== Cfap45 (Cilia- and flagella-associated protein 45) in Mus musculus ==

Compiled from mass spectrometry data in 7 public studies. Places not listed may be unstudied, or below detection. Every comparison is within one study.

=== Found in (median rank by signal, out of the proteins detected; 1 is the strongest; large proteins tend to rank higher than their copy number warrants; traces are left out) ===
sperm: no. 310 of 4600 (2 studies, 260 to 360)
testis: no. 2400 of 5900 (3 studies, 420 to 3600)

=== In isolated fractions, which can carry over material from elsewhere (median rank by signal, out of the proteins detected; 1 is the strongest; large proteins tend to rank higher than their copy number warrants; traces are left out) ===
mesothelial cells, membranes: no. 1000 of 6000 (1 study)

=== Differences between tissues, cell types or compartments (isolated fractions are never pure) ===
Mus musculus nuclear extract; kidney vs liver, ZT7: 6.1-fold higher (n=3)
Mus musculus nuclear extract; lung vs liver, ZT7: 11-fold higher (n=3)